Transport protein particle subunit trs31 (trs31), Schizosaccharomyces pombe

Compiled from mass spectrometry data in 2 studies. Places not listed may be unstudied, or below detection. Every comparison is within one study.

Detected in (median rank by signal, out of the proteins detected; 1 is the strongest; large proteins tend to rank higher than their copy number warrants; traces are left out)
  cultured cells: #2100 of 3600 (1 study)

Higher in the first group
  thiamine (3 h, slp1 repression) vs no thiamine (3 h) [fission yeast p41-nmt1:slp1 cells grown in EMM]: 1.9-fold (n=4)
  thiamine (4 h, slp1 repression) vs 0 h [fission yeast p41-nmt1:slp1 cells grown in EMM]: 1.7-fold (n=4)
  thiamine (5 h, slp1 repression) vs 0 h [fission yeast p41-nmt1:slp1 cells grown in EMM]: 1.7-fold (n=4)
  thiamine (6 h, slp1 repression) vs 0 h [fission yeast p41-nmt1:slp1 cells grown in EMM]: 2-fold (n=4)